Title: LMO7 LIM domain 7 in Chlorocebus sabaeus [A0A0D9RYD3]

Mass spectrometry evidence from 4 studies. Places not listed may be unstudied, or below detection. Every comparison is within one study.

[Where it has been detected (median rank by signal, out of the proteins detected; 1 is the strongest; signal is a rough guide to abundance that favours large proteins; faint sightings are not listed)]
- Vero E6 cells [no. 890 of 5100 (2 studies, 500 to 1300)]
- Vero E6 cells (Chlorocebus sabaeus with Severe acute respiratory syndrome coronavirus 2) [no. 1400 of 4400 (3 studies, 690 to 1900)]
- COS-7 cells [no. 3900 of 7900 (1 study)]